## Ube2n (Ubiquitin-conjugating enzyme E2 N), Rattus norvegicus

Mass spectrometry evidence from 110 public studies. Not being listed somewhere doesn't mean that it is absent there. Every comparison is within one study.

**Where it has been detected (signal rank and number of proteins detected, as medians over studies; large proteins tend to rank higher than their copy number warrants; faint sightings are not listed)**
  RCS cells  rank 97 of 3400 (1 study)
  cerebellar white matter  rank 120 of 4900 (1 study)
  spinal cord  rank 180 of 5500 (4 studies, 120 to 230)
  testis  rank 150 of 3000 (4 studies, 110 to 170)
  cerebellum molecular layer  rank 200 of 5100 (1 study)
  spleen  rank 140 of 2600 (1 study)
  PC12 cells  rank 170 of 3600 (3 studies, 140 to 280)
  cerebral cortex  rank 180 of 3900 (1 study)
  oligodendrocyte precursor cells  rank 170 of 3400 (1 study)
  spermatocytes  rank 190 of 4300 (1 study)
  lung  rank 210 of 5100 (3 studies, 130 to 260)
  spermatids  rank 200 of 4200 (1 study)
  trigeminal ganglion  rank 210 of 4800 (1 study)
  INS-1E cells  rank 240 of 6300 (2 studies, 180 to 300)
  primitive heart tube  rank 260 of 7100 (1 study)
  brain  rank 180 of 3200 (9 studies, middle half 160 to 320)
  cultured neuronal cells  rank 250 of 6300 (1 study)
  cortical neurons  rank 190 of 3300 (2 studies, 110 to 270)
  heart primordium  rank 280 of 7200 (1 study)
  skeletal muscle  rank 250 of 2600 (2 studies, 230 to 260)
  Sertoli cells  rank 330 of 4400 (1 study)
  medial amygdala  rank 340 of 4500 (1 study)
  medial prefrontal cortex  rank 350 of 4500 (1 study)
  hippocampus  rank 350 of 4200 (10 studies, middle half 250 to 440)
  neurointermediate lobe of pituitary  rank 460 of 7400 (2 studies, 380 to 550)
  nucleus accumbens  rank 420 of 5900 (2 studies, 360 to 480)
  INS-1 832/13 cells  rank 320 of 3200 (1 study)
  NR8383 cells  rank 370 of 3700 (2 studies, 360 to 380)
  muscle  rank 240 of 1400 (1 study)
  retina  rank 170 of 690 (1 study)
  neocortex  rank 360 of 3300 (1 study)
  cardiomyocytes  rank 390 of 3500 (4 studies, 330 to 970)
  submandibular gland  rank 450 of 4700 (1 study)
  cardiac fibroblasts  rank 350 of 2800 (1 study)
  kidney  rank 430 of 4000 (6 studies, 340 to 600)
  ovary  rank 360 of 2400 (1 study)
  bone marrow mesenchymal stromal cells  rank 630 of 7300 (1 study)
  frontal cortex  rank 580 of 5800 (2 studies, 270 to 880)
  glomerulus  rank 600 of 6200 (1 study)
  C6 cells  rank 250 of 1100 (2 studies, 220 to 280)
  astrocytes  rank 390 of 2200 (2 studies, 270 to 500)
  colon  rank 380 of 1800 (1 study)
  kidney tubules  rank 700 of 5900 (1 study)
  thymus  rank 580 of 3800 (1 study)
  left atrium  rank 720 of 5600 (1 study)
  heart left ventricle  rank 560 of 3300 (4 studies, 320 to 1300)
  heart ventricle  rank 460 of 2100 (1 study)
  lateral septum  rank 620 of 3800 (1 study)
  tibialis anterior muscle  rank 260 of 640 (1 study)
  right atrium  rank 800 of 5700 (1 study)
  visual cortex  rank 470 of 1900 (1 study)
  liver  rank 610 of 3000 (12 studies, middle half 530 to 780)
  NR8383 macrophages  rank 410 of 1300 (1 study)
  periodontal ligament  rank 290 of 600 (1 study)
  spinal dorsal horn  rank 480 of 1700 (1 study)
  left ventricle  rank 860 of 5400 (1 study)
  cochlea  rank 540 of 2000 (1 study)
  right ventricle  rank 680 of 3200 (2 studies, 390 to 960)
  heart  rank 560 of 2100 (13 studies, middle half 320 to 960)
  atrial cardiomyocytes  rank 850 of 4400 (1 study)
  ependymal cells  rank 440 of 1100 (1 study)
  bronchoalveolar lavage fluid  rank 300 of 470 (1 study)
  INS-1 cells  rank 1000 of 5000 (1 study)
  urine  rank 640 of 1900 (1 study)
  plantaris muscle  rank 500 of 1100 (1 study)
  primary hepatocytes  rank 720 of 2200 (1 study)
  blood  rank 640 of 1400 (1 study)
  biotube graft  rank 930 of 1600 (1 study)
  cardiomyocyte-neuron co-culture  rank 1200 of 2500 (1 study)

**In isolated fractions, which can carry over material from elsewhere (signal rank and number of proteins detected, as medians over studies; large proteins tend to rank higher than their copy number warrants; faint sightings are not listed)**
  INS-1E cells, cytoplasm  rank 110 of 6800 (1 study)
  cultured neuronal cells, culture medium  rank 240 of 2900 (1 study)
  PC12 cells, culture medium  rank 200 of 1600 (2 studies, 180 to 220)
  outer renal cortex, depleted of abundant proteins  rank 300 of 1500 (1 study)
  juxtamedullary renal cortex, depleted of abundant proteins  rank 300 of 1500 (1 study)
  striatum, membranes  rank 440 of 2400 (1 study)
  hippocampus, synaptoneurosomes  rank 570 of 3800 (1 study)
  hippocampus, synaptosomes  rank 500 of 2100 (1 study)
  frontal cortex, synaptosomes  rank 1100 of 6700 (1 study)

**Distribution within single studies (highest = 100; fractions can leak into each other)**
  brain 100, testis 83, spleen 72, skeletal muscle 70, down to liver 36
  brain 100, testis 97, kidney 48, liver 37
  fractions of INS-1E cells: cytoplasm 100, whole 30, nucleus 1, membranes 1

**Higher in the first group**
  7-day myotubes vs undifferentiated myoblasts — membrane-enriched fraction of rat L6 myoblast cell line differentiated into myotubes — 1.4× (n=3)

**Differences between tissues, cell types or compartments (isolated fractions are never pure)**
  brain vs liver — Rattus norvegicus — 2.8× higher (n=3)
  defect callus with scaffold vs contralateral bone, diabetic rats, 21 days — femoral bone tissue of rats — 1.4× higher (n=4)
  cytoplasm vs total lysate — Rattus norvegicus INS-1E cells — 2.4× higher (n=3)
  membrane fraction vs total lysate — Rattus norvegicus INS-1E cells — 46× lower (n=3)
  nucleus vs total lysate — Rattus norvegicus INS-1E cells — 31× lower (n=3)
  liver vs brain — Rattus norvegicus — 2.8× lower (n=8, technical repeats)
  skeletal muscle vs liver, both fresh frozen — Rattus norvegicus — 1.8× higher (n=4)
  testis vs liver, both fresh frozen — Rattus norvegicus — 2.1× higher (n=4)
  testis vs kidney — Rattus norvegicus — 1.8× higher (n=4)
  testis vs liver — Rattus norvegicus — 2.2× higher (n=3)